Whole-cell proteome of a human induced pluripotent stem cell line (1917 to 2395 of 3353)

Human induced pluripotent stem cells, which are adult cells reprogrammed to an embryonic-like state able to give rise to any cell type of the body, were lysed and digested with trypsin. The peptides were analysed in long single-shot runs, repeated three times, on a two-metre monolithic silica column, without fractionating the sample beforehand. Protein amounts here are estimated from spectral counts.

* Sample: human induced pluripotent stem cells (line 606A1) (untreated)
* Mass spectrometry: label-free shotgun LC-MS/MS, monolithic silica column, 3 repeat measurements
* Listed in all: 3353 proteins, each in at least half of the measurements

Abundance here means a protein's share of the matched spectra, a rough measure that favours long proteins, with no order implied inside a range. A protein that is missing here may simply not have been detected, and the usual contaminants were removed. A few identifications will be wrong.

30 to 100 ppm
gene,name
AATF,Protein AATF
ABHD10,"Palmitoyl-protein thioesterase ABHD10, mitochondrial"
ABHD11,sn-1-specific diacylglycerol lipase ABHD11
ABRACL,Costars family protein ABRACL
ACAA1,"3-ketoacyl-CoA thiolase, peroxisomal"
ACAD8,"Isobutyryl-CoA dehydrogenase, mitochondrial"
ACBD3,Golgi resident protein GCP60
ACOX1,Peroxisomal acyl-coenzyme A oxidase 1
ACSS3,"Acyl-CoA synthetase short-chain family member 3, mitochondrial"
ADAM10,Disintegrin and metalloproteinase domain-containing protein 10
ADK,Adenosine kinase
AGL,Glycogen debranching enzyme
AGRN,Agrin
AK3,"GTP:AMP phosphotransferase AK3, mitochondrial"
AKAP8,A-kinase anchor protein 8
ALG1,Chitobiosyldiphosphodolichol beta-mannosyltransferase
ANAPC1,Anaphase-promoting complex subunit 1
AP1M1,AP-1 complex subunit mu-1
APPL1,DCC-interacting protein 13-alpha
ARF6,ADP-ribosylation factor 6
ARHGAP17,Rho GTPase-activating protein 17
ARID3A,AT-rich interactive domain-containing protein 3A
ARL6IP4,ADP-ribosylation factor-like protein 6-interacting protein 4
ARMC1,Armadillo repeat-containing protein 1
ARPC3,Actin-related protein 2/3 complex subunit 3
ARPP19,cAMP-regulated phosphoprotein 19
ATF7IP,Activating transcription factor 7-interacting protein 1
ATG4B,Cysteine protease ATG4B
ATM,Serine-protein kinase ATM
ATP13A1,Endoplasmic reticulum transmembrane helix translocase
ATP1B1,Sodium/potassium-transporting ATPase subunit beta-1
ATP2B1,Plasma membrane calcium-transporting ATPase 1
ATP5MK,"ATP synthase F(0) complex subunit k, mitochondrial"
ATP6AP1,V-type proton ATPase subunit S1
ATP6V1G1,V-type proton ATPase subunit G 1
ATP6V1H,V-type proton ATPase subunit H
ATRAID,All-trans retinoic acid-induced differentiation factor
ATRX,Transcriptional regulator ATRX
AURKB,Aurora kinase B
BACC1,BPTF-associated chromatin complex component 1
BAG5,BAG family molecular chaperone regulator 5
BAX,Apoptosis regulator BAX
BAZ2A,Bromodomain adjacent to zinc finger domain protein 2A
BOD1L1,Biorientation of chromosomes in cell division protein 1-like 1
BPNT2,"Golgi-resident adenosine 3',5'-bisphosphate 3'-phosphatase"
BTAF1,TATA-binding protein-associated factor 172
CALB1,Calbindin
CAMKV,CaM kinase-like vesicle-associated protein
CASP6,Caspase-6
CCDC12,Coiled-coil domain-containing protein 12
CCDC124,Coiled-coil domain-containing protein 124
CCNA2,Cyclin-A2
CD276,CD276 antigen
CD2BP2,CD2 antigen cytoplasmic tail-binding protein 2
CD81,CD81 antigen
CDC123,Translation initiation factor eIF2 assembly protein
CDC16,Cell division cycle protein 16 homolog
CDC23,Cell division cycle protein 23 homolog
CDC40,Pre-mRNA-processing factor 17
CDCA2,Cell division cycle-associated protein 2
CDCA7L,Cell division cycle-associated 7-like protein
CDK5RAP3,CDK5 regulatory subunit-associated protein 3
CDK9,Cyclin-dependent kinase 9
CDS2,Phosphatidate cytidylyltransferase 2
CDV3,Protein CDV3 homolog
CENPH,Centromere protein H
CHAF1B,Chromatin assembly factor 1 subunit B
CHD1L,Chromodomain-helicase-DNA-binding protein 1-like
CHD2,Chromodomain-helicase-DNA-binding protein 2
CHEK1,Serine/threonine-protein kinase Chk1
CHEK2,Serine/threonine-protein kinase Chk2
CHID1,Chitinase domain-containing protein 1
CHMP2A,Charged multivesicular body protein 2a
CHTF18,Chromosome transmission fidelity protein 18 homolog
CIAO2B,Cytosolic iron-sulfur assembly component 2B
CIT,Citron Rho-interacting kinase
CLASP2,CLIP-associating protein 2
CLU,Clusterin
CMAS,N-acylneuraminate cytidylyltransferase
CMPK1,UMP-CMP kinase
CNOT7,CCR4-NOT transcription complex subunit 7
COX6C,Cytochrome c oxidase subunit 6C
COX7A2,"Cytochrome c oxidase subunit 7A2, mitochondrial"
COX7C,"Cytochrome c oxidase subunit 7C, mitochondrial"
CPD,Carboxypeptidase D
CSRP1,Cysteine and glycine-rich protein 1
CTSZ,Cathepsin Z
CWC15,Spliceosome-associated protein CWC15 homolog
CWC27,Spliceosome-associated protein CWC27 homolog
CYRIB,CYFIP-related Rac1 interactor B
CZIB,CXXC motif containing zinc binding protein
DBI,Acyl-CoA-binding protein
DBNL,Drebrin-like protein
DBT,"Lipoamide acyltransferase component of branched-chain alpha-keto acid dehydrogenase complex, mitochondrial"
DCLK1,Serine/threonine-protein kinase DCLK1
DCTN3,Dynactin subunit 3
DCTPP1,dCTP pyrophosphatase 1
DCUN1D1,DCN1-like protein 1
DCXR,L-xylulose reductase
DDI2,Protein DDI1 homolog 2
DDX10,Probable ATP-dependent RNA helicase DDX10
DDX20,Probable ATP-dependent RNA helicase DDX20
DECR1,"2,4-dienoyl-CoA reductase [(3E)-enoyl-CoA-producing], mitochondrial"
DENR,Density-regulated protein
DHRS4,Dehydrogenase/reductase SDR family member 4
DHX57,Putative ATP-dependent RNA helicase DHX57
DIAPH2,Protein diaphanous homolog 2
DNASE2,Deoxyribonuclease-2-alpha
DRG2,Developmentally-regulated GTP-binding protein 2
DTYMK,Thymidylate kinase
DYNLT1,Dynein light chain Tctex-type 1
ECHDC1,Ethylmalonyl-CoA decarboxylase
EFHD2,EF-hand domain-containing protein D2
EIF4E2,Eukaryotic translation initiation factor 4E type 2
EIF4G3,Eukaryotic translation initiation factor 4 gamma 3
ELP1,Elongator complex protein 1
ENY2,Transcription and mRNA export factor ENY2
EPB41,Protein 4.1
EPS15L1,Epidermal growth factor receptor substrate 15-like 1
ERG28,Ergosterol biosynthetic protein 28 homolog
ERLIN1,Erlin-1
ESF1,ESF1 homolog
ESYT2,Extended synaptotagmin-2
EXOSC1,Exosome complex component CSL4
FAH,Fumarylacetoacetase
FAM136A,Protein FAM136A
FDXR,"NADPH:adrenodoxin oxidoreductase, mitochondrial"
FHL1,Four and a half LIM domains protein 1
FNBP1L,Formin-binding protein 1-like
FNTA,Protein farnesyltransferase/geranylgeranyltransferase type-1 subunit alpha
GABPA,GA-binding protein alpha chain
GAK,Cyclin-G-associated kinase
GAPVD1,GTPase-activating protein and VPS9 domain-containing protein 1
GFPT2,Glutamine--fructose-6-phosphate aminotransferase [isomerizing] 2
GFUS,GDP-L-fucose synthase
GGA2,ADP-ribosylation factor-binding protein GGA2
GJA1,Gap junction alpha-1 protein
GLA,Alpha-galactosidase A
GLMN,Glomulin
GNAS,Guanine nucleotide-binding protein G(s) subunit alpha isoforms short
GNS,N-acetylglucosamine-6-sulfatase
GOLM1,Golgi membrane protein 1
GPX4,Phospholipid hydroperoxide glutathione peroxidase GPX4
GPX8,Probable glutathione peroxidase 8
GSK3A,Glycogen synthase kinase-3 alpha
GSTZ1,Maleylacetoacetate isomerase
GTF2F1,General transcription factor IIF subunit 1
GTF3C2,General transcription factor 3C polypeptide 2
HACL1,2-hydroxyacyl-CoA lyase 1
HCCS,Holocytochrome c-type synthase
HDGFL3,Hepatoma-derived growth factor-related protein 3
HDHD2,Haloacid dehalogenase-like hydrolase domain-containing protein 2
HEBP1,Heme-binding protein 1
HEXA,Beta-hexosaminidase subunit alpha
HIGD2A,"HIG1 domain family member 2A, mitochondrial"
HIP1,Huntingtin-interacting protein 1
HLA-A,"HLA class I histocompatibility antigen, A alpha chain"
HM13,Signal peptide peptidase
HMGA2,High mobility group protein HMGI-C
HMMR,Hyaluronan mediated motility receptor
HMOX1,Heme oxygenase 1
HMOX2,Heme oxygenase 2
HNRNPH2,Heterogeneous nuclear ribonucleoprotein H2
HSBP1,Heat shock factor-binding protein 1
HSDL1,Inactive hydroxysteroid dehydrogenase-like protein 1
HSPA2,Heat shock-related 70 kDa protein 2
IDH3A,"Isocitrate dehydrogenase [NAD] subunit alpha, mitochondrial"
IFITM3,Interferon-induced transmembrane protein 3
IFT25,Intraflagellar transport protein 25 homolog
IFT27,Intraflagellar transport protein 27 homolog
ILKAP,Integrin-linked kinase-associated serine/threonine phosphatase 2C
IMP3,U3 small nucleolar ribonucleoprotein protein IMP3
IMPA1,Inositol monophosphatase 1
INF2,Inverted formin-2
INS,Insulin
INTS4,Integrator complex subunit 4
IWS1,Protein IWS1 homolog
KIF20A,Kinesin-like protein KIF20A
KIF2A,Kinesin-like protein KIF2A
KIFC1,Kinesin-like protein KIFC1
KNTC1,Kinetochore-associated protein 1
KPNA1,Importin subunit alpha-5
KYAT3,Kynurenine--oxoglutarate transaminase 3
L2HGDH,"L-2-hydroxyglutarate dehydrogenase, mitochondrial"
LACTB2,Endoribonuclease LACTB2
LAMP2,Lysosome-associated membrane glycoprotein 2
LAMTOR2,Ragulator complex protein LAMTOR2
LAMTOR3,Ragulator complex protein LAMTOR3
LARS2,"Leucine--tRNA ligase, mitochondrial"
LIMA1,LIM domain and actin-binding protein 1
LIPA,Lysosomal acid lipase/cholesteryl ester hydrolase
LSG1,Large subunit GTPase 1 homolog
LSM12,Protein LSM12
LSM14A,Protein LSM14 homolog A
LSM14B,Protein LSM14 homolog B
LUC7L,Putative RNA-binding protein Luc7-like 1
MAD1L1,Mitotic spindle assembly checkpoint protein MAD1
MAD2L2,Mitotic spindle assembly checkpoint protein MAD2B
MAGT1,Dolichyl-diphosphooligosaccharide--protein glycosyltransferase subunit MAGT1
MAP2K4,Dual specificity mitogen-activated protein kinase kinase 4
MAP4K4,Mitogen-activated protein kinase kinase kinase kinase 4
MAPRE2,Microtubule-associated protein RP/EB family member 2
MCFD2,Multiple coagulation factor deficiency protein 2
MCRIP1,Mapk-regulated corepressor-interacting protein 1
MCTS1,Malignant T-cell-amplified sequence 1
MED15,Mediator of RNA polymerase II transcription subunit 15
MGST3,"Glutathione S-transferase 3, mitochondrial"
MIA3,Transport and Golgi organization protein 1 homolog
MIPEP,Mitochondrial intermediate peptidase
MLLT11,Protein AF1q
MOB4,MOB-like protein phocein
MPDU1,Mannose-P-dolichol utilization defect 1 protein
MRPL11,Large ribosomal subunit protein uL11m
MRPL15,Large ribosomal subunit protein uL15m
MRPL24,Large ribosomal subunit protein uL24m
MRPL28,Large ribosomal subunit protein bL28m
MRPL38,Large ribosomal subunit protein mL38
MRPL39,Large ribosomal subunit protein mL39
MRPL45,Large ribosomal subunit protein mL45
MRPL47,Large ribosomal subunit protein uL29m
MRPL49,Large ribosomal subunit protein mL49
MRPL58,Large ribosomal subunit protein mL62
MRPL9,Large ribosomal subunit protein bL9m
MRPS23,Small ribosomal subunit protein mS23
MRPS30,Large ribosomal subunit protein mL65
MRPS34,Small ribosomal subunit protein mS34
MRPS6,Small ribosomal subunit protein bS6m
MTOR,Serine/threonine-protein kinase mTOR
MTPN,Myotrophin
MYDGF,Myeloid-derived growth factor
MYO1E,Unconventional myosin-Ie
NAGK,N-acetyl-D-glucosamine kinase
NCAPH,Condensin complex subunit 2
NCSTN,Nicastrin
NDC80,Kinetochore protein NDC80 homolog
NDUFA13,NADH dehydrogenase [ubiquinone] 1 alpha subcomplex subunit 13
NDUFA6,NADH dehydrogenase [ubiquinone] 1 alpha subcomplex subunit 6
NDUFAF7,"Protein arginine methyltransferase NDUFAF7, mitochondrial"
NDUFS6,"NADH dehydrogenase [ubiquinone] iron-sulfur protein 6, mitochondrial"
NDUFS7,"NADH dehydrogenase [ubiquinone] iron-sulfur protein 7, mitochondrial"
NDUFS8,"NADH dehydrogenase [ubiquinone] iron-sulfur protein 8, mitochondrial"
NDUFV2,"NADH dehydrogenase [ubiquinone] flavoprotein 2, mitochondrial"
NELFCD,Negative elongation factor C/D
NFU1,"NFU1 iron-sulfur cluster scaffold homolog, mitochondrial"
NIF3L1,NIF3-like protein 1
NIPSNAP2,Protein NipSnap homolog 2
NMD3,60S ribosomal export protein NMD3
NOL10,Nucleolar protein 10
NOP53,Ribosome biogenesis protein NOP53
NSUN5,28S rRNA (cytosine-C(5))-methyltransferase
NT5C,"5'(3')-deoxyribonucleotidase, cytosolic type"
NTMT1,N-terminal Xaa-Pro-Lys N-methyltransferase 1
NUBP2,Cytosolic Fe-S cluster assembly factor NUBP2
NUCB2,Nucleobindin-2
NUCKS1,Nuclear ubiquitous casein and cyclin-dependent kinase substrate 1
NUF2,Kinetochore protein Nuf2
NUP35,Nucleoporin NUP35
NUP43,Nucleoporin Nup43
NUP58,Nucleoporin p58/p45
OCIAD2,OCIA domain-containing protein 2
OSBPL8,Oxysterol-binding protein-related protein 8
OSBPL9,Oxysterol-binding protein-related protein 9
OSTC,Oligosaccharyltransferase complex subunit OSTC
OTUD6B,Deubiquitinase OTUD6B
OTX2,Homeobox protein OTX2
P3H1,Prolyl 3-hydroxylase 1
PACSIN2,Protein kinase C and casein kinase substrate in neurons protein 2
PAIP1,Polyadenylate-binding protein-interacting protein 1
PAK1IP1,p21-activated protein kinase-interacting protein 1
PAK2,Serine/threonine-protein kinase PAK 2
PALM2AKAP2,PALM2-AKAP2 fusion protein
PAM16,Mitochondrial import inner membrane translocase subunit TIM16
PAPOLA,Poly(A) polymerase alpha
PCID2,PCI domain-containing protein 2
PCM1,Pericentriolar material 1 protein
PDE12,"2',5'-phosphodiesterase 12"
PDHX,"Pyruvate dehydrogenase protein X component, mitochondrial"
PDIA5,Protein disulfide-isomerase A5
PDK1,"[Pyruvate dehydrogenase (acetyl-transferring)] kinase isozyme 1, mitochondrial"
PDLIM5,PDZ and LIM domain protein 5
PDPR,"Pyruvate dehydrogenase phosphatase regulatory subunit, mitochondrial"
PDXK,Pyridoxal kinase
PFDN4,Prefoldin subunit 4
PFN2,Profilin-2
PGM2L1,"Glucose 1,6-bisphosphate synthase"
PGP,Glycerol-3-phosphate phosphatase
PGRMC2,Membrane-associated progesterone receptor component 2
PIGU,GPI-anchor transamidase component PIGU
PIN1,Peptidyl-prolyl cis-trans isomerase NIMA-interacting 1
PITHD1,PITH domain-containing protein 1
PITRM1,"Presequence protease, mitochondrial"
PLBD2,Putative phospholipase B-like 2
PLOD1,"Procollagen-lysine,2-oxoglutarate 5-dioxygenase 1"
PLOD3,Multifunctional procollagen lysine hydroxylase and glycosyltransferase LH3
PLPBP,Pyridoxal phosphate homeostasis protein
PMEL,Melanocyte protein PMEL
PMM2,Phosphomannomutase 2
PNPT1,"Polyribonucleotide nucleotidyltransferase 1, mitochondrial"
POLA2,DNA polymerase alpha subunit B
POLD3,DNA polymerase delta subunit 3
POLR1A,DNA-directed RNA polymerase I subunit RPA1
POLR2G,DNA-directed RNA polymerase II subunit RPB7
POLR2H,"DNA-directed RNA polymerases I, II, and III subunit RPABC3"
POLR2I,DNA-directed RNA polymerase II subunit RPB9
POMP,Proteasome maturation protein
PPM1B,Protein phosphatase 1B
PPP1CC,Serine/threonine-protein phosphatase PP1-gamma catalytic subunit
PPP2R5E,Serine/threonine-protein phosphatase 2A 56 kDa regulatory subunit epsilon isoform
PPP3R1,Calcineurin subunit B type 1
PRIM2,DNA primase large subunit
PRKACA,cAMP-dependent protein kinase catalytic subunit alpha
PRKAG1,5'-AMP-activated protein kinase subunit gamma-1
PRKAR1A,cAMP-dependent protein kinase type I-alpha regulatory subunit
PRKAR2A,cAMP-dependent protein kinase type II-alpha regulatory subunit
PRODH,"Proline dehydrogenase 1, mitochondrial"
PRP4K,Serine/threonine-protein kinase PRP4 homolog
PRPS2,Ribose-phosphate pyrophosphokinase 2
PRPSAP1,Phosphoribosyl pyrophosphate synthase-associated protein 1
PRTFDC1,Phosphoribosyltransferase domain-containing protein 1
PSMG3,Proteasome assembly chaperone 3
PTBP3,Polypyrimidine tract-binding protein 3
PTGES2,Prostaglandin E synthase 2
PTPN12,Tyrosine-protein phosphatase non-receptor type 12
PTPN23,Tyrosine-protein phosphatase non-receptor type 23
PTPRZ1,Receptor-type tyrosine-protein phosphatase zeta
PXDN,Peroxidasin homolog
PXN,Paxillin
QKI,KH domain-containing RNA-binding protein QKI
RAB21,Ras-related protein Rab-21
RAB25,Ras-related protein Rab-25
RAB3B,Ras-related protein Rab-3B
RABL6,Rab-like protein 6
RAD23A,UV excision repair protein RAD23 homolog A
RAI14,Ankycorbin
RANBP3,Ran-binding protein 3
RAP1GDS1,Rap1 GTPase-GDP dissociation stimulator 1
RAP2B,Ras-related protein Rap-2b
RBFOX2,RNA binding protein fox-1 homolog 2
RBM22,Pre-mRNA-splicing factor RBM22
RBM34,RNA-binding protein 34
RBM42,RNA-binding protein 42
RBPJ,Recombining binding protein suppressor of hairless
RCL1,RNA 3'-terminal phosphate cyclase-like protein
RCOR1,REST corepressor 1
REXO2,"Oligoribonuclease, mitochondrial"
RHEB,GTP-binding protein Rheb
RIMOC1,RAB7A-interacting MON1-CCZ1 complex subunit 1
RMDN1,Regulator of microtubule dynamics protein 1
RNASEH2B,Ribonuclease H2 subunit B
RNASET2,Ribonuclease T2
RNF2,E3 ubiquitin-protein ligase RING2
RNF20,E3 ubiquitin-protein ligase BRE1A
RNPS1,RNA-binding protein with serine-rich domain 1
RPP40,Ribonuclease P protein subunit p40
RRP7A,Ribosomal RNA-processing protein 7 homolog A
RTF1,RNA polymerase-associated protein RTF1 homolog
RTN3,Reticulon-3
SAFB2,Scaffold attachment factor B2
SALL1,Sal-like protein 1
SBDS,Ribosome maturation protein SBDS
SCARB2,Lysosome membrane protein 2
SCCPDH,Saccharopine dehydrogenase-like oxidoreductase
SCD,Stearoyl-CoA desaturase
SCPEP1,Retinoid-inducible serine carboxypeptidase
SCRN1,Secernin-1
SCYL1,N-terminal kinase-like protein
SDCBP,Syntenin-1
SDF4,45 kDa calcium-binding protein
SEC22B,Vesicle-trafficking protein SEC22b
SEC24A,Protein transport protein Sec24A
SEC24C,Protein transport protein Sec24C
SEC61B,Protein transport protein Sec61 subunit beta
SEC62,Translocation protein SEC62
SELENBP1,Methanethiol oxidase
SELENOF,Selenoprotein F
SETD3,Actin-histidine N-methyltransferase
SGPL1,Sphingosine-1-phosphate lyase 1
SH3BP1,SH3 domain-binding protein 1
SH3GLB1,Endophilin-B1
SH3GLB2,Endophilin-B2
SH3PXD2B,SH3 and PX domain-containing protein 2B
SIRT1,NAD-dependent protein deacetylase sirtuin-1
SKIC2,Superkiller complex protein 2
SLC39A7,Zinc transporter SLC39A7
SLC7A5,Large neutral amino acids transporter small subunit 1
SLTM,SAFB-like transcription modulator
SMARCD2,SWI/SNF-related matrix-associated actin-dependent regulator of chromatin subfamily D member 2
SMNDC1,Survival of motor neuron-related-splicing factor 30
SNAP23,Synaptosomal-associated protein 23
SNRPC,U1 small nuclear ribonucleoprotein C
SNRPF,Small nuclear ribonucleoprotein F
SNX12,Sorting nexin-12
SNX27,Sorting nexin-27
SPAG7,Sperm-associated antigen 7
SPATS2L,SPATS2-like protein
SPC25,Kinetochore protein Spc25
SPCS3,Signal peptidase complex subunit 3
SPIN1,Spindlin-1
SPINT1,Kunitz-type protease inhibitor 1
SPTLC2,Serine palmitoyltransferase 2
SRBD1,S1 RNA-binding domain-containing protein 1
SRPK2,SRSF protein kinase 2
SRSF2,Serine/arginine-rich splicing factor 2
SSBP3,Single-stranded DNA-binding protein 3
STK24,Serine/threonine-protein kinase 24
STRN3,Striatin-3
STRN4,Striatin-4
STX7,Syntaxin-7
STX8,Syntaxin-8
SYNJ2BP,Synaptojanin-2-binding protein
TAB1,TGF-beta-activated kinase 1 and MAP3K7-binding protein 1
TACO1,Translational activator of cytochrome c oxidase 1
TAX1BP3,Tax1-binding protein 3
TELO2,Telomere length regulation protein TEL2 homolog
TERF1,Telomeric repeat-binding factor 1
THOC1,THO complex subunit 1
THOC7,THO complex subunit 7
THYN1,Thymocyte nuclear protein 1
TIMELESS,Protein timeless homolog
TIMM23,Mitochondrial import inner membrane translocase subunit Tim23
TIMM9,Mitochondrial import inner membrane translocase subunit Tim9
TKFC,Triokinase/FMN cyclase
TLE1,Transducin-like enhancer protein 1
TM9SF4,Transmembrane 9 superfamily member 4
TMEM126A,Transmembrane protein 126A
TMEM205,Transmembrane protein 205
TMEM43,Transmembrane protein 43
TMEM97,Sigma intracellular receptor 2
TMSB10,Thymosin beta-10
TMTC3,Protein O-mannosyl-transferase TMTC3
TMX2,Thioredoxin-related transmembrane protein 2
TP53I11,Tumor protein p53-inducible protein 11
TRAPPC5,Trafficking protein particle complex subunit 5
TRIOBP,TRIO and F-actin-binding protein
TRIP10,Cdc42-interacting protein 4
TRIP13,Pachytene checkpoint protein 2 homolog
TRIP6,Thyroid receptor-interacting protein 6
TRMT112,Multifunctional methyltransferase subunit TRM112-like protein
TSG101,Tumor susceptibility gene 101 protein
TSNAX,Translin-associated protein X
TST,Thiosulfate sulfurtransferase
TUBA1C,Tubulin alpha-1C chain
TWF1,Twinfilin-1
TXLNG,Gamma-taxilin
TXN2,"Thioredoxin, mitochondrial"
UBAP2,Ubiquitin-associated protein 2
UBE2S,Ubiquitin-conjugating enzyme E2 S
UBE2V2,Ubiquitin-conjugating enzyme E2 variant 2
UBXN1,UBX domain-containing protein 1
UHRF1,E3 ubiquitin-protein ligase UHRF1
UMPS,Uridine 5'-monophosphate synthase
UQCR11,Cytochrome b-c1 complex subunit 10
UQCRH,"Cytochrome b-c1 complex subunit 6, mitochondrial"
UQCRQ,Cytochrome b-c1 complex subunit 8
USP15,Ubiquitin carboxyl-terminal hydrolase 15
VAC14,Protein VAC14 homolog
VPS26A,Vacuolar protein sorting-associated protein 26A
VPS29,Vacuolar protein sorting-associated protein 29
WASHC5,WASH complex subunit 5
WASL,Actin nucleation-promoting factor WASL
WDFY1,WD repeat and FYVE domain-containing protein 1
WDR82,WD repeat-containing protein 82
WNK1,Serine/threonine-protein kinase WNK1
WTAP,Pre-mRNA-splicing regulator WTAP
XRCC1,DNA repair protein XRCC1
YAP1,Transcriptional coactivator YAP1
YES1,Tyrosine-protein kinase Yes
YKT6,Synaptobrevin homolog YKT6
YTHDF3,YTH domain-containing family protein 3
ZC3H11A,Zinc finger CCCH domain-containing protein 11A
ZC3HC1,Zinc finger C3HC-type protein 1
ZMPSTE24,CAAX prenyl protease 1 homolog
ZMYM4,Zinc finger MYM-type protein 4
ZNF207,BUB3-interacting and GLEBS motif-containing protein ZNF207
ZNF532,Zinc finger protein 532
ZNF687,Zinc finger protein 687
ZNG1A,Zinc-regulated GTPase metalloprotein activator 1A
ZPR1,Zinc finger protein ZPR1
ZRANB2,Zinc finger Ran-binding domain-containing protein 2